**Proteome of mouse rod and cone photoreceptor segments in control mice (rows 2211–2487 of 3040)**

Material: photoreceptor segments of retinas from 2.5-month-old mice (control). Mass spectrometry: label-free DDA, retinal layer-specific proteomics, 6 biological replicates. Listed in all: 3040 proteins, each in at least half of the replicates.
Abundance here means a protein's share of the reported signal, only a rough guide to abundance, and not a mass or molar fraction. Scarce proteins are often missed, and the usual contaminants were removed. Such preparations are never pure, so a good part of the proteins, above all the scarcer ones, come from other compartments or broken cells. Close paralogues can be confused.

2211. Cdk5rap3 (CDK5 regulatory subunit-associated protein 3) | 8.5 ppm, known location: endoplasmic reticulum and cytoplasm
2212. Ankmy2 (Ankyrin repeat and MYND domain-containing protein 2) | 8.5 ppm, known location: cell projection and cilium
2213. Gnb2 (Guanine nucleotide-binding protein G(I)/G(S)/G(T) subunit beta-2) | 8.5 ppm, known location: cytoplasm and perinuclear region
2214. Trappc13 (Trafficking protein particle complex subunit 13) | 8.5 ppm
2215. Phc2 (Polyhomeotic-like protein 2) | 8.5 ppm, known location: nucleus
2216. Pin4 (Peptidyl-prolyl cis-trans isomerase NIMA-interacting 4) | 8.5 ppm, known location: nucleus and nucleolus
2217. Mmtag2 (Multiple myeloma tumor-associated protein 2 homolog) | 8.5 ppm
2218. Lsm4 (U6 snRNA-associated Sm-like protein LSm4) | 8.5 ppm, known location: nucleus
2219. Hkdc1 (Hexokinase HKDC1) | 8.4 ppm, known location: cytoplasm and mitochondrion
2220. Sart1 (U4/U6.U5 tri-snRNP-associated protein 1) | 8.4 ppm, known location: nucleus
2221. Epm2aip1 (EPM2A-interacting protein 1) | 8.4 ppm, known location: endoplasmic reticulum
2222. Atg16l1 (Autophagy-related protein 16-1) | 8.4 ppm, known location: cytoplasm and preautophagosomal structure membrane
2223. Eif4g3 (Eukaryotic translation initiation factor 4 gamma 3) | 8.3 ppm
2224. Rrbp1 (Ribosome-binding protein 1) | 8.3 ppm, known location: endoplasmic reticulum
2225. Atp2b2 (Plasma membrane calcium-transporting ATPase 2) | 8.3 ppm, known location: cell membrane and apical cell membrane
2226. Cdc42bpb (Serine/threonine-protein kinase MRCK beta) | 8.3 ppm, known location: cytoplasm and cell membrane
2227. Gsk3a (Glycogen synthase kinase-3 alpha) | 8.3 ppm
2228. Syap1 (Synapse-associated protein 1) | 8.3 ppm, known location: cytoplasm and perinuclear region
2229. Nudcd1 (NudC domain-containing protein 1) | 8.3 ppm, known location: cytoplasm and nucleus
2230. Dhx36 (ATP-dependent DNA/RNA helicase DHX36) | 8.3 ppm, known location: nucleus and cytoplasm
2231. Tamm41 (Phosphatidate cytidylyltransferase, mitochondrial) | 8.3 ppm, known location: mitochondrion
2232. Rp2 (Protein XRP2) | 8.2 ppm, known location: cell membrane and cell projection
2233. Egln1 (Egl nine homolog 1) | 8.2 ppm, known location: cytoplasm and nucleus
2234. Gga1 (ADP-ribosylation factor-binding protein GGA1) | 8.2 ppm, known location: Golgi and endosome membrane
2235. Ttn (Titin) | 8.2 ppm, known location: cytoplasm and nucleus
2236. Frg1 (Protein FRG1) | 8.2 ppm, known location: nucleus and cajal body
2237. Ppp1r2 (Protein phosphatase inhibitor 2) | 8.1 ppm
2238. Stmn1 (Stathmin) | 8.1 ppm, known location: cytoplasm and cytoskeleton
2239. Coq9 (Ubiquinone biosynthesis protein COQ9, mitochondrial) | 8.1 ppm, known location: mitochondrion
2240. Cyfip2 (Cytoplasmic FMR1-interacting protein 2) | 8.1 ppm, known location: cytoplasm and nucleus
2241. Dcaf7 (DDB1- and CUL4-associated factor 7) | 8.1 ppm, known location: cytoplasm and nucleus
2242. Dhrs13 (Dehydrogenase/reductase SDR family member 13) | 8.1 ppm, known location: secreted
2243. Prpf4 (U4/U6 small nuclear ribonucleoprotein Prp4) | 8.1 ppm, known location: nucleus
2244. Ift25 (Intraflagellar transport protein 25 homolog) | 8 ppm, known location: cell projection and cilium
2245. Nufip2 (FMR1-interacting protein NUFIP2) | 8 ppm, known location: nucleus and cytoplasm
2246. Rnps1 (RNA-binding protein with serine-rich domain 1) | 8 ppm, known location: nucleus and cytoplasm
2247. Reps1 (RalBP1-associated Eps domain-containing protein 1) | 8 ppm, known location: membrane and clathrin-coated pit
2248. Pip4k2b (Phosphatidylinositol 5-phosphate 4-kinase type-2 beta) | 8 ppm, known location: endoplasmic reticulum and cell membrane
2249. Chkb (Choline/ethanolamine kinase) | 8 ppm
2250. Osbp (Oxysterol-binding protein 1) | 7.9 ppm, known location: cytoplasm and cytosol
2251. Stt3a (Dolichyl-diphosphooligosaccharide--protein glycosyltransferase subunit STT3A) | 7.9 ppm, detected in 5 of 6, known location: endoplasmic reticulum
2252. Adgrv1 (Adhesion G-protein coupled receptor V1) | 7.9 ppm, known location: cell membrane and cell projection
2253. Alg10b (Dol-P-Glc:Glc(2)Man(9)GlcNAc(2)-PP-Dol alpha-1,2-glucosyltransferase) | 7.9 ppm, known location: endoplasmic reticulum
2254. Nifk (MKI67 FHA domain-interacting nucleolar phosphoprotein) | 7.9 ppm, detected in 5 of 6, known location: nucleus and nucleolus
2255. Ctnnd1 (Catenin delta-1) | 7.9 ppm, known location: cell junction and adherens junction
2256. Ablim1 (Actin-binding LIM protein 1) | 7.9 ppm, known location: cytoplasm and cytoskeleton
2257. Cnnm4 (Metal transporter CNNM4) | 7.9 ppm, known location: cell membrane
2258. Gnl3 (Guanine nucleotide-binding protein-like 3) | 7.9 ppm, known location: nucleus and nucleolus
2259. Lsm7 (U6 snRNA-associated Sm-like protein LSm7) | 7.8 ppm, known location: nucleus
2260. Isca1 (Iron-sulfur cluster assembly 1 homolog, mitochondrial) | 7.8 ppm, known location: mitochondrion
2261. Supt6h (Transcription elongation factor SPT6) | 7.8 ppm, known location: nucleus
2262. Phf8 (Histone lysine demethylase PHF8) | 7.8 ppm, known location: nucleus and nucleolus
2263. Mcfd2 (Multiple coagulation factor deficiency protein 2 homolog) | 7.8 ppm, known location: endoplasmic reticulum and Golgi
2264. Dars2 (Aspartate--tRNA ligase, mitochondrial) | 7.8 ppm, known location: mitochondrion
2265. Morc2a (ATPase MORC2A) | 7.8 ppm, detected in 5 of 6, known location: nucleus and cytoplasm
2266. Ush2A (Usherin) | 7.8 ppm, known location: cell projection and stereocilium membrane
2267. Arhgap10 (Rho GTPase-activating protein 10) | 7.8 ppm, known location: cytoplasm and perinuclear region
2268. Sec11a (Signal peptidase complex catalytic subunit SEC11A) | 7.8 ppm, known location: endoplasmic reticulum
2269. Gapvd1 (GTPase-activating protein and VPS9 domain-containing protein 1) | 7.7 ppm, known location: membrane and endosome
2270. Jmjd6 (Bifunctional arginine demethylase and lysyl-hydroxylase JMJD6) | 7.7 ppm, known location: nucleus and nucleoplasm
2271. Grsf1 (G-rich sequence factor 1) | 7.7 ppm, known location: mitochondrion
2272. Rprd1b (Regulation of nuclear pre-mRNA domain-containing protein 1B) | 7.7 ppm, known location: nucleus
2273. Ctnnbl1 (Beta-catenin-like protein 1) | 7.7 ppm, known location: nucleus
2274. Dnttip2 (Deoxynucleotidyltransferase terminal-interacting protein 2) | 7.7 ppm, known location: nucleus and nucleolus
2275. Sec62 (Translocation protein SEC62) | 7.7 ppm, known location: endoplasmic reticulum
2276. Ube2o ((E3-independent) E2 ubiquitin-conjugating enzyme UBE2O) | 7.7 ppm, known location: cytoplasm and nucleus
2277. C2cd5 (C2 domain-containing protein 5) | 7.6 ppm, known location: cytoplasmic vesicle membrane and cytoplasm
2278. Gigyf2 (GRB10-interacting GYF protein 2) | 7.6 ppm
2279. Mef2d (Myocyte-specific enhancer factor 2D) | 7.6 ppm, known location: nucleus
2280. Abat (4-aminobutyrate aminotransferase, mitochondrial) | 7.6 ppm, known location: mitochondrion
2281. Gmppb (Mannose-1-phosphate guanylyltransferase catalytic subunit beta) | 7.5 ppm, known location: cytoplasm
2282. Afg3l1 (Mitochondrial inner membrane m-AAA protease component AFG3L1) | 7.5 ppm, known location: mitochondrion
2283. Epn2 (Epsin-2) | 7.5 ppm, known location: cytoplasm
2284. Sbf1 (Myotubularin-related protein 5) | 7.5 ppm, known location: cytoplasm and perinuclear region
2285. Virma (Protein virilizer homolog) | 7.5 ppm, known location: nucleus and nucleoplasm
2286. Klc4 (Kinesin light chain 4) | 7.5 ppm, known location: cytoplasm and cytoskeleton
2287. Mtif2 (Translation initiation factor IF-2, mitochondrial) | 7.5 ppm, known location: mitochondrion
2288. Sec22a (Vesicle-trafficking protein SEC22a) | 7.5 ppm, known location: endoplasmic reticulum
2289. Mcee (Methylmalonyl-CoA epimerase, mitochondrial) | 7.5 ppm, known location: mitochondrion
2290. Mtmr1 (Phosphatidylinositol-3-phosphate phosphatase MTMR1) | 7.5 ppm, known location: cell membrane and cytoplasm
2291. Manf (Mesencephalic astrocyte-derived neurotrophic factor) | 7.4 ppm, known location: secreted and endoplasmic reticulum
2292. Stag1 (Cohesin subunit SA-1) | 7.4 ppm, known location: nucleus and chromosome
2293. Stk35 (Serine/threonine-protein kinase 35) | 7.4 ppm, known location: nucleus and nucleolus
2294. Rnf20 (E3 ubiquitin-protein ligase BRE1A) | 7.4 ppm, known location: nucleus
2295. Mri1 (Methylthioribose-1-phosphate isomerase) | 7.3 ppm, known location: cytoplasm and nucleus
2296. Pacsin3 (Protein kinase C and casein kinase II substrate protein 3) | 7.3 ppm, known location: cytoplasm and cell membrane
2297. Tmem126a (Transmembrane protein 126A) | 7.3 ppm, known location: mitochondrion
2298. Tmem256 (Transmembrane protein 256) | 7.3 ppm, known location: membrane
2299. Znf24 (Zinc finger protein 24) | 7.3 ppm, known location: nucleus
2300. Fnta (Protein farnesyltransferase/geranylgeranyltransferase type-1 subunit alpha) | 7.3 ppm
2301. Eps8 (Epidermal growth factor receptor kinase substrate 8) | 7.3 ppm, known location: cytoplasm and cell cortex
2302. Nt5m (5'(3')-deoxyribonucleotidase, mitochondrial) | 7.3 ppm, known location: mitochondrion
2303. Vps16 (Vacuolar protein sorting-associated protein 16 homolog) | 7.3 ppm, known location: late endosome membrane and lysosome
2304. Cdc40 (Pre-mRNA-processing factor 17) | 7.3 ppm, known location: nucleus
2305. Stxbp3 (Syntaxin-binding protein 3) | 7.2 ppm, known location: cytoplasm and cytosol
2306. Lsm3 (U6 snRNA-associated Sm-like protein LSm3) | 7.2 ppm, known location: nucleus
2307. Dcaf1 (DDB1- and CUL4-associated factor 1) | 7.2 ppm, known location: cytoplasm and nucleus
2308. Ulk3 (Serine/threonine-protein kinase ULK3) | 7.1 ppm, known location: cytoplasm
2309. Rbm28 (RNA-binding protein 28) | 7.1 ppm, known location: nucleus and nucleolus
2310. Khk (Ketohexokinase) | 7.1 ppm
2311. Mthfs (5-formyltetrahydrofolate cyclo-ligase) | 7 ppm, known location: cytoplasm
2312. Coro2b (Coronin-2B) | 7 ppm, known location: cytoplasm and cytoskeleton
2313. Ggt7 (Glutathione hydrolase 7) | 7 ppm, known location: membrane
2314. Lsamp (Limbic system-associated membrane protein) | 7 ppm, known location: cell membrane
2315. Pde4dip (Myomegalin) | 7 ppm, known location: cytoplasm and cytoskeleton
2316. Psap (Prosaposin) | 7 ppm, known location: secreted and lysosome
2317. Kpna4 (Importin subunit alpha-3) | 7 ppm, known location: cytoplasm and nucleus
2318. Taf8 (Transcription initiation factor TFIID subunit 8) | 7 ppm, known location: nucleus and cytoplasm
2319. Rad21 (Double-strand-break repair protein rad21 homolog) | 7 ppm, known location: nucleus and chromosome
2320. Fcsk (L-fucose kinase) | 7 ppm
2321. Mdp1 (Magnesium-dependent phosphatase 1) | 6.9 ppm
2322. Neo1 (Neogenin) | 6.9 ppm, known location: cell membrane
2323. Clpp (ATP-dependent Clp protease proteolytic subunit, mitochondrial) | 6.9 ppm, known location: mitochondrion
2324. Uqcrh (Cytochrome b-c1 complex subunit 6, mitochondrial) | 6.9 ppm, known location: mitochondrion
2325. Rbm25 (RNA-binding protein 25) | 6.9 ppm, known location: nucleus and cytoplasm
2326. Vps18 (Vacuolar protein sorting-associated protein 18 homolog) | 6.9 ppm, known location: late endosome membrane and lysosome
2327. Cpne1 (Copine-1) | 6.9 ppm, known location: nucleus and cytoplasm
2328. Slc6a1 (Sodium- and chloride-dependent GABA transporter 1) | 6.9 ppm, known location: cell membrane and presynapse
2329. Zc3h18 (Zinc finger CCCH domain-containing protein 18) | 6.8 ppm, known location: nucleus
2330. Slc44a1 (Choline transporter-like protein 1) | 6.8 ppm, known location: cell membrane and mitochondrion
2331. Gatd1 (Glutamine amidotransferase-like class 1 domain-containing protein 1) | 6.8 ppm, known location: secreted and early endosome
2332. Nt5c (5'(3')-deoxyribonucleotidase, cytosolic type) | 6.8 ppm, known location: cytoplasm
2333. Hacd2 (Very-long-chain (3R)-3-hydroxyacyl-CoA dehydratase 2) | 6.8 ppm, known location: endoplasmic reticulum
2334. Sephs2 (Selenide, water dikinase 2) | 6.8 ppm
2335. Plch2 (1-phosphatidylinositol 4,5-bisphosphate phosphodiesterase eta-2) | 6.8 ppm, known location: cytoplasm and cell membrane
2336. Ppcdc (Phosphopantothenoylcysteine decarboxylase) | 6.8 ppm
2337. Nploc4 (Nuclear protein localization protein 4 homolog) | 6.8 ppm, known location: cytoplasm and cytosol
2338. Gtf2f1 (General transcription factor IIF subunit 1) | 6.8 ppm, detected in 5 of 6, known location: nucleus
2339. Preb (Guanine nucleotide-exchange factor SEC12) | 6.7 ppm, known location: endoplasmic reticulum and nucleus
2340. Oplah (5-oxoprolinase) | 6.7 ppm, known location: cytoplasm and cytosol
2341. Nudt3 (Diphosphoinositol polyphosphate phosphohydrolase 1) | 6.7 ppm, known location: cytoplasm and nucleus
2342. Snx1 (Sorting nexin-1) | 6.7 ppm, known location: endosome membrane and Golgi
2343. Mettl16 (RNA N(6)-adenosine-methyltransferase METTL16) | 6.7 ppm, known location: nucleus and cytoplasm
2344. Trmt5 (tRNA (guanine(37)-N(1))-methyltransferase) | 6.7 ppm, known location: mitochondrion and nucleus
2345. Camsap1 (Calmodulin-regulated spectrin-associated protein 1) | 6.7 ppm, known location: cytoplasm and cytoskeleton
2346. Nup133 (Nuclear pore complex protein Nup133) | 6.7 ppm, known location: nucleus and nuclear pore complex
2347. Arpc5l (Actin-related protein 2/3 complex subunit 5-like protein) | 6.7 ppm, known location: cytoplasm and cytoskeleton
2348. Acyp2 (Acylphosphatase-2) | 6.7 ppm
2349. Tspan7 (Tetraspanin-7) | 6.6 ppm, known location: membrane
2350. Tmco1 (Calcium load-activated calcium channel) | 6.6 ppm, known location: endoplasmic reticulum and Golgi
2351. Ube3a (Ubiquitin-protein ligase E3A) | 6.6 ppm, known location: cytoplasm and nucleus
2352. Nras (GTPase NRas) | 6.6 ppm, known location: cell membrane and Golgi
2353. Mob1b (MOB kinase activator 1B) | 6.6 ppm, known location: cytoplasm and nucleus
2354. Hdhd5 (Haloacid dehalogenase-like hydrolase domain-containing 5) | 6.6 ppm
2355. Pgap1 (GPI inositol-deacylase) | 6.5 ppm, known location: endoplasmic reticulum
2356. Elac2 (Zinc phosphodiesterase ELAC protein 2) | 6.5 ppm, known location: mitochondrion and nucleus
2357. Mindy1 (Ubiquitin carboxyl-terminal hydrolase MINDY-1) | 6.5 ppm
2358. Ncor1 (Nuclear receptor corepressor 1) | 6.5 ppm, known location: nucleus
2359. Thy1 (Thy-1 membrane glycoprotein) | 6.5 ppm, known location: cell membrane
2360. Mrpl9 (Large ribosomal subunit protein bL9m) | 6.5 ppm, known location: mitochondrion
2361. Crybb1 (Beta-crystallin B1) | 6.4 ppm, detected in 5 of 6
2362. Nasp (Nuclear autoantigenic sperm protein) | 6.4 ppm, known location: cytoplasm and nucleus
2363. Plcxd2 (PI-PLC X domain-containing protein 2) | 6.4 ppm, known location: nucleus
2364. Ddx46 (Probable ATP-dependent RNA helicase DDX46) | 6.4 ppm, known location: nucleus and cajal body
2365. Aldh6a1 (Methylmalonate-semialdehyde/malonate-semialdehyde dehydrogenase [acylating], mitochondrial) | 6.4 ppm, known location: mitochondrion
2366. Ube2i (SUMO-conjugating enzyme UBC9) | 6.3 ppm, known location: nucleus and cytoplasm
2367. Tars2 (Threonine--tRNA ligase, mitochondrial) | 6.3 ppm, known location: mitochondrion
2368. Vps37a (Vacuolar protein sorting-associated protein 37A) | 6.3 ppm, known location: late endosome membrane and nucleus
2369. Irf3 (Interferon regulatory factor 3) | 6.3 ppm, known location: cytoplasm and nucleus
2370. Slc25a20 (Mitochondrial carnitine/acylcarnitine carrier protein) | 6.3 ppm, known location: mitochondrion
2371. Calb1 (Calbindin) | 6.3 ppm, detected in 5 of 6
2372. Atp6v0c (V-type proton ATPase 16 kDa proteolipid subunit c) | 6.3 ppm, detected in 5 of 6, known location: cytoplasmic vesicle and clathrin-coated vesicle membrane
2373. Clcc1 (Chloride channel CLIC-like protein 1) | 6.3 ppm, known location: endoplasmic reticulum
2374. Ctcf (Transcriptional repressor CTCF) | 6.3 ppm, known location: nucleus and nucleoplasm
2375. Osgep (tRNA N6-adenosine threonylcarbamoyltransferase) | 6.3 ppm, known location: cytoplasm and nucleus
2376. Afg2a (ATPase family gene 2 protein homolog A) | 6.3 ppm, known location: cytoplasm and mitochondrion
2377. Czib (CXXC motif containing zinc binding protein) | 6.3 ppm
2378. Calb2 (Calretinin) | 6.2 ppm, known location: synapse and cell projection
2379. Cpsf7 (Cleavage and polyadenylation specificity factor subunit 7) | 6.2 ppm, known location: nucleus and cytoplasm
2380. Ccdc12 (Coiled-coil domain-containing protein 12) | 6.2 ppm
2381. Snrpe (Small nuclear ribonucleoprotein E) | 6.2 ppm, detected in 5 of 6, known location: cytoplasm and cytosol
2382. Gtf2e2 (General transcription factor IIE subunit 2) | 6.2 ppm, known location: nucleus
2383. Yy1 (Transcriptional repressor protein YY1) | 6.2 ppm, known location: nucleus and cytoplasm
2384. Fto (Alpha-ketoglutarate-dependent dioxygenase FTO) | 6.1 ppm, known location: nucleus and cytoplasm
2385. Pdk1 ([Pyruvate dehydrogenase (acetyl-transferring)] kinase isozyme 1, mitochondrial) | 6.1 ppm, known location: mitochondrion
2386. Emc3 (ER membrane protein complex subunit 3) | 6.1 ppm, known location: endoplasmic reticulum
2387. Endod1 (Endonuclease domain-containing 1 protein) | 6.1 ppm, known location: secreted
2388. Dpcd (Protein DPCD) | 6.1 ppm
2389. Stx12 (Syntaxin-12) | 6.1 ppm, known location: endosome membrane and Golgi
2390. Hdac6 (Protein deacetylase HDAC6) | 6.1 ppm, known location: cytoplasm and cytoskeleton
2391. Ago3 (Protein argonaute-3) | 6 ppm, known location: cytoplasm and p-body
2392. Ufc1 (Ubiquitin-fold modifier-conjugating enzyme 1) | 6 ppm
2393. Pogz (Pogo transposable element with ZNF domain) | 6 ppm, known location: nucleus and chromosome
2394. Ctnna2 (Catenin alpha-2) | 6 ppm, known location: cell membrane and cytoplasm
2395. Slc17a7 (Vesicular glutamate transporter 1) | 6 ppm, known location: cytoplasmic vesicle and secretory vesicle
2396. Syngr1 (Synaptogyrin-1) | 6 ppm, known location: cytoplasmic vesicle and secretory vesicle
2397. Aldh1a7 (Aldehyde dehydrogenase, cytosolic 1) | 5.9 ppm, known location: cytoplasm
2398. Ptpra (Receptor-type tyrosine-protein phosphatase alpha) | 5.9 ppm, known location: cell membrane and cell junction
2399. Srrm1 (Serine/arginine repetitive matrix protein 1) | 5.9 ppm, known location: nucleus
2400. Nrcam (Neuronal cell adhesion molecule) | 5.9 ppm, known location: cell membrane and cell projection
2401. Tor1aip1 (Torsin-1A-interacting protein 1) | 5.9 ppm, known location: nucleus
2402. Hgs (Hepatocyte growth factor-regulated tyrosine kinase substrate) | 5.9 ppm, known location: cytoplasm and early endosome membrane
2403. Ppp1r12a (Protein phosphatase 1 regulatory subunit 12A) | 5.8 ppm, known location: cytoplasm and cytoskeleton
2404. Ergic3 (Endoplasmic reticulum-Golgi intermediate compartment protein 3) | 5.8 ppm, known location: endoplasmic reticulum and Golgi
2405. Amotl1 (Angiomotin-like protein 1) | 5.8 ppm, detected in 5 of 6, known location: cell junction and tight junction
2406. Stat1 (Signal transducer and activator of transcription 1) | 5.8 ppm, known location: cytoplasm and nucleus
2407. Msh2 (DNA mismatch repair protein Msh2) | 5.8 ppm, known location: nucleus and chromosome
2408. Cdkn1b (Cyclin-dependent kinase inhibitor 1B) | 5.8 ppm, known location: nucleus and cytoplasm
2409. Nnt (NAD(P) transhydrogenase, mitochondrial) | 5.8 ppm, known location: mitochondrion
2410. Rgs6 (Regulator of G-protein signaling 6) | 5.8 ppm, known location: cytoplasm and cytosol
2411. Naga (Alpha-N-acetylgalactosaminidase) | 5.7 ppm, known location: lysosome
2412. Chd1l (Chromodomain-helicase-DNA-binding protein 1-like) | 5.7 ppm, known location: nucleus and chromosome
2413. Ddx27 (Probable ATP-dependent RNA helicase DDX27) | 5.7 ppm, known location: nucleus and nucleolus
2414. Zfp91 (E3 ubiquitin-protein ligase ZFP91) | 5.7 ppm, known location: nucleus
2415. Spata7 (Spermatogenesis-associated protein 7 homolog) | 5.7 ppm, detected in 5 of 6, known location: cytoplasm and cytoskeleton
2416. Tppp3 (Tubulin polymerization-promoting protein family member 3) | 5.7 ppm, known location: cytoplasm and cytoskeleton
2417. Ptp4a2 (Protein tyrosine phosphatase type IVA 2) | 5.7 ppm, known location: cell membrane and early endosome
2418. Dync2i1 (Cytoplasmic dynein 2 intermediate chain 1) | 5.7 ppm, known location: cell projection and cilium
2419. Flad1 (FAD synthase) | 5.7 ppm, known location: cytoplasm
2420. Wdr5 (WD repeat-containing protein 5) | 5.6 ppm, known location: nucleus
2421. Cisd2 (CDGSH iron-sulfur domain-containing protein 2) | 5.6 ppm, known location: endoplasmic reticulum and mitochondrion
2422. Dpp9 (Dipeptidyl peptidase 9) | 5.6 ppm, known location: cytoplasm and cytosol
2423. Adss2 (Adenylosuccinate synthetase isozyme 2) | 5.6 ppm, known location: cytoplasm and mitochondrion
2424. Crygb (Gamma-crystallin B) | 5.6 ppm
2425. Clint1 (Clathrin interactor 1) | 5.6 ppm, known location: cytoplasm and perinuclear region
2426. Wdr44 (WD repeat-containing protein 44) | 5.6 ppm, known location: cytoplasm and cytosol
2427. Rbm15 (RNA-binding protein 15) | 5.6 ppm, known location: nucleus and nucleoplasm
2428. Ist1 (IST1 homolog) | 5.5 ppm, known location: cytoplasmic vesicle and cytoplasm
2429. Fhl1 (Four and a half LIM domains protein 1) | 5.5 ppm, known location: cytoplasm and nucleus
2430. Samd7 (Sterile alpha motif domain-containing protein 7) | 5.5 ppm, known location: nucleus and cytoplasm
2431. Gna13 (Guanine nucleotide-binding protein subunit alpha-13) | 5.5 ppm, known location: membrane and melanosome
2432. Gabpa (GA-binding protein alpha chain) | 5.5 ppm, known location: nucleus
2433. Pdcd6ip (Programmed cell death 6-interacting protein) | 5.5 ppm, known location: cytoplasm and cytosol
2434. Terf2 (Telomeric repeat-binding factor 2) | 5.4 ppm, known location: nucleus and chromosome
2435. Ddx18 (ATP-dependent RNA helicase DDX18) | 5.4 ppm, known location: nucleus and nucleolus
2436. Mrpl39 (Large ribosomal subunit protein mL39) | 5.4 ppm, known location: mitochondrion
2437. Rbx1 (E3 ubiquitin-protein ligase RBX1) | 5.4 ppm, known location: cytoplasm and nucleus
2438. Larp1 (La-related protein 1) | 5.4 ppm, known location: cytoplasm and cytoplasmic granule
2439. Cltb (Clathrin light chain B) | 5.4 ppm, known location: cytoplasmic vesicle membrane and membrane
2440. Smarca4 (SWI/SNF-related matrix-associated actin-dependent regulator of chromatin subfamily A member 4) | 5.3 ppm, known location: nucleus
2441. Gstt1 (Glutathione S-transferase theta-1) | 5.3 ppm, known location: cytoplasm and nucleus
2442. Ppif (Peptidyl-prolyl cis-trans isomerase F, mitochondrial) | 5.3 ppm, known location: mitochondrion
2443. Klc2 (Kinesin light chain 2) | 5.3 ppm, known location: cytoplasm and cytoskeleton
2444. Babam1 (BRISC and BRCA1-A complex member 1) | 5.3 ppm, known location: cytoplasm and nucleus
2445. Fabp12 (Fatty acid-binding protein 12) | 5.3 ppm
2446. Crkl (Crk-like protein) | 5.3 ppm
2447. Cmas (N-acylneuraminate cytidylyltransferase) | 5.2 ppm, known location: nucleus
2448. Xpo7 (Exportin-7) | 5.2 ppm, known location: cytoplasm and nucleus
2449. Pip5k1c (Phosphatidylinositol 4-phosphate 5-kinase type-1 gamma) | 5.2 ppm, known location: cell membrane and endomembrane system
2450. Umps (Uridine 5'-monophosphate synthase) | 5.2 ppm
2451. Pnpt1 (Polyribonucleotide nucleotidyltransferase 1, mitochondrial) | 5.2 ppm, known location: cytoplasm and mitochondrion
2452. Parn (Poly(A)-specific ribonuclease PARN) | 5.2 ppm, known location: nucleus and cytoplasm
2453. Ube4a (Ubiquitin conjugation factor E4 A) | 5.2 ppm, known location: cytoplasm
2454. Vat1 (Synaptic vesicle membrane protein VAT-1 homolog) | 5.1 ppm, known location: cytoplasm and mitochondrion
2455. Cep41 (Centrosomal protein of 41 kDa) | 5.1 ppm, known location: cytoplasm and cytoskeleton
2456. Tpd52l2 (Tumor protein D54) | 5.1 ppm
2457. Cdk11b (Cyclin-dependent kinase 11B) | 5.1 ppm
2458. Mepce (7SK snRNA methylphosphate capping enzyme) | 5.1 ppm, detected in 5 of 6, known location: nucleus
2459. Alg1 (Chitobiosyldiphosphodolichol beta-mannosyltransferase) | 5.1 ppm, known location: endoplasmic reticulum
2460. Cul4b (Cullin-4B) | 5.1 ppm, known location: cytoplasm and nucleus
2461. Dnajc24 (DnaJ homolog subfamily C member 24) | 5.1 ppm, known location: cytoplasm and cytoskeleton
2462. Palm (Paralemmin-1) | 5.1 ppm, known location: cell membrane and cell projection
2463. Gmeb2 (Glucocorticoid modulatory element-binding protein 2) | 5 ppm, known location: nucleus and cytoplasm
2464. Abcd3 (ATP-binding cassette sub-family D member 3) | 5 ppm, known location: peroxisome
2465. Fabp3 (Fatty acid-binding protein, heart) | 5 ppm, known location: cytoplasm
2466. Plpp3 (Phospholipid phosphatase 3) | 5 ppm, known location: cell membrane and basolateral cell membrane
2467. Adpgk (ADP-dependent glucokinase) | 5 ppm, known location: secreted
2468. Nemf (Ribosome quality control complex subunit NEMF) | 5 ppm, known location: cytoplasm and cytosol
2469. Son (Protein SON) | 4.9 ppm, known location: nucleus
2470. Snrpa (U1 small nuclear ribonucleoprotein A) | 4.9 ppm, known location: nucleus
2471. Card19 (Caspase recruitment domain-containing protein 19) | 4.9 ppm, known location: endoplasmic reticulum and mitochondrion
2472. Rabgef1 (Rab5 GDP/GTP exchange factor) | 4.9 ppm, known location: cytoplasm and early endosome
2473. Mrpl41 (Large ribosomal subunit protein mL41) | 4.9 ppm, known location: mitochondrion
2474. Ppp2r5a (Serine/threonine-protein phosphatase 2A 56 kDa regulatory subunit alpha isoform) | 4.9 ppm, known location: cytoplasm and nucleus
2475. Mrpl3 (Large ribosomal subunit protein uL3m) | 4.9 ppm, known location: mitochondrion
2476. Dlg1 (Disks large homolog 1) | 4.8 ppm, known location: cell membrane and basolateral cell membrane
2477. Ift57 (Intraflagellar transport protein 57 homolog) | 4.8 ppm, known location: cell projection and cilium
2478. Chmp4b (Charged multivesicular body protein 4b) | 4.8 ppm, known location: cytoplasm and cytosol
2479. Stn1 (CST complex subunit STN1) | 4.8 ppm, detected in 5 of 6, known location: nucleus and chromosome
2480. Ogt (UDP-N-acetylglucosamine--peptide N-acetylglucosaminyltransferase 110 kDa subunit) | 4.8 ppm, known location: cytoplasm and nucleus
2481. Dpf3 (Zinc finger protein DPF3) | 4.8 ppm, detected in 5 of 6, known location: nucleus
2482. Rcc2 (Protein RCC2) | 4.8 ppm, known location: nucleus and nucleolus
2483. Fbxo22 (F-box only protein 22) | 4.8 ppm, known location: cytoplasm and myofibril
2484. Tmed1 (Transmembrane emp24 domain-containing protein 1) | 4.8 ppm, known location: cell membrane and endoplasmic reticulum
2485. Mlst8 (Target of rapamycin complex subunit LST8) | 4.7 ppm, known location: lysosome and cytoplasm
2486. Mpv17 (Mitochondrial inner membrane protein Mpv17) | 4.7 ppm, known location: mitochondrion
2487. Acot11 (Acyl-coenzyme A thioesterase 11) | 4.7 ppm, known location: mitochondrion and cytoplasm